== Proteome of human blood CD4+ T cells from Crimean-Congo hemorrhagic fever patients and healthy donors ==

CD4+ helper T cells were isolated from the blood of people infected with Crimean-Congo hemorrhagic fever virus, sampled during the acute illness and at later recovery time points, and from uninfected healthy donors. Their proteins were quantified with isobaric tandem mass tags. The virus is a tick-borne nairovirus that can cause severe bleeding and strong systemic inflammation.

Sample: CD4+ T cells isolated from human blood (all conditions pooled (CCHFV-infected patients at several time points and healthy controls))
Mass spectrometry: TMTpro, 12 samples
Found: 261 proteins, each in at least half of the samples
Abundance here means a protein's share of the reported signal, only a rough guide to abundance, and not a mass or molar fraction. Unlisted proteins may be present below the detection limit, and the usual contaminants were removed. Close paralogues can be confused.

Gene	Abundance (ppm)
H1-2	59000
VIM	50000
MYH9	30000
H2BC12	24000
H4C1	23000
H1-5	22000
FLNA	18000
LMNB1	17000
ENO1	15000
TLN1	15000
ANXA6	14000
HSPA8	14000
HSPD1	14000
H2AC25	14000
PDIA3	13000
TMSB4X	13000
MSN	13000
LCP1	13000
GAPDH	12000
ANXA1	12000
H2AC14	12000
PPIA	11000
TPI1	11000
CORO1A	11000
PFN1	10000
ALDOA	9600
CFL1	9500
ATP5F1A	9400
HNRNPK	9000
ATP5F1B	8400
ANXA2	8300
TUBB	8200
H2BC3	8100
TPM4	7900
ARHGDIB	7800
HMGB2	7800
TMSB10	7800
MYL6	7800
PKM	7700
HSPA5	7200
HMGB1	7000
AHNAK	6700
NCL	6500
LDHB	6500
S100A4	6500
H3-3A	6300
NPM1	6200
HSPE1	6000
PGK1	6000
CALR	6000
H1-3	5600
LMNB2	5500
H2AZ2	5500
ACTA1	5400
HSP90AA1	5400
CAP1	5000
PPIB	4800
TMPO	4800
HSPA9	4600
SFPQ	4600
H1-4	4500
HP1BP3	4500
HNRNPA2B1	4400
MACROH2A1	4400
YWHAZ	4300
CANX	4300
TAGLN2	4200
SET	4200
RPLP2	3900
MDH2	3800
MECP2	3800
P4HB	3800
YWHAB	3700
PRDX2	3700
SOD1	3400
ACTN1	3200
HNRNPM	3200
S100A8	3100
TPM3	3100
ARHGDIA	3100
PPBP	3100
NONO	3100
COX5A	3000
AK2	3000
VCL	2900
EZR	2900
RPS19	2900
ACTR3	2800
H1-10	2800
HNRNPU	2800
GLUD1	2800
MPO	2800
GIMAP4	2600
LASP1	2600
ACTN4	2300
GDI2	2300
EEF1A1	2300
EEF2	2300
LDHA	2300
CLIC1	2200
LSP1	2200
S100A11	2200
PLEC	2200
SRSF7	2200
HMGN4	2100
GANAB	2100
SH3BGRL3	2100
TUBA4A	2100
VDAC1	2100
ITGA2B	2000
HCLS1	2000
XRCC6	2000
PRDX3	2000
TUBA1B	1900
HNRNPH1	1900
TKT	1800
ERP29	1800
CALM3	1800
PSIP1	1800
TUBB4B	1800
CNN2	1800
HNRNPA3	1800
PRDX1	1800
SFXN1	1800
NOP56	1800
CCT3	1700
ETFB	1700
TALDO1	1700
PTBP1	1700
RAC2	1600
H3-7	1600
PSME1	1600
IQGAP1	1600
B2M	1600
SPTAN1	1600
ATP5PD	1600
ILF3	1500
COX5B	1500
RPS17	1500
FUBP1	1500
ARL6IP5	1500
PTPRC	1500
THBS1	1500
ANP32B	1400
TRAF3IP3	1400
PEBP1	1400
YWHAE	1400
MYL12B	1400
DDX39A	1400
PGAM1	1400
PSME2	1300
IDH2	1300
HLA-A	1300
CAPZA1	1300
ACTG1	1300
SRP14	1300
SUB1	1300
MDH1	1200
RBMX	1200
SF1	1200
TRA2B	1200
SERPINB1	1200
HSP90B1	1100
H2AX	1100
SUMO2	1100
DBNL	1100
HADHB	1100
DEFA1	1100
RPL23A	1000
ANXA5	1000
HNRNPR	1000
LMNA	970
PCBP1	970
UBA1	970
RPS23	960
CDC42	920
TUFM	910
PDIA4	900
SAMHD1	900
ALYREF	900
PHB1	890
TAF15	890
LBR	880
H1-0	850
CAPZB	840
CCT2	830
CNDP2	830
EVL	810
UBA52	810
SRSF1	810
HMGN1	810
H2AC21	800
FMNL1	800
SPTBN1	780
GLOD4	770
PRKCSH	750
EEF1D	740
SUN2	740
DDX17	710
GSTK1	700
MIF	690
LYZ	650
HMGN2	650
CS	640
PDIA6	640
VASP	630
CLTC	620
PHB2	590
SUCLG2	590
PABPC1	580
EHD1	580
HDGF	580
SRSF2	570
YWHAG	560
HNRNPA1	550
SLC25A5	550
BANF1	540
C1QBP	530
H2BC20P	520
SSB	520
RAB10	500
HSPA1A	500
ZYX	480
PNP	470
GMFG	460
GRB2	460
PTPN6	450
RPN1	440
PSAP	440
NAP1L4	420
HLA-B	420
TRIM28	400
SLC25A6	370
H2BC26	350
ARPC3	340
RPS18	330
RPA1	330
GSTP1	320
SEPTIN7	310
FGA	310
SEPTIN6	290
XRCC5	290
STOM	270
RPL7	270
RBM14	260
RAP1B	250
PSMA1	230
EFHD2	210
NAPA	200
RPA3	200
HNRNPH3	180
POTEI	180
RPSA	170
NUMA1	170
ACO2	170
U2AF2	160
HADHA	140
IL16	110
STAT1	110
SF3B1	110
LSM5	74

The most abundant proteins are linker and core histones, vimentin and the cytoskeletal machinery that lymphocytes use to migrate (non-muscle myosin-9, filamin-A, talin-1, coronin-1A, plastin-2, moesin), alongside glycolytic enzymes such as enolase, GAPDH and triosephosphate isomerase. The leukocyte-restricted proteins coronin-1A, plastin-2 and Rho GDP-dissociation inhibitor 2 fit a blood lymphocyte. Values are shares of the total protein signal, not absolute amounts. The replicates include repeated samples from the same patients at different time points, so they are not all independent individuals.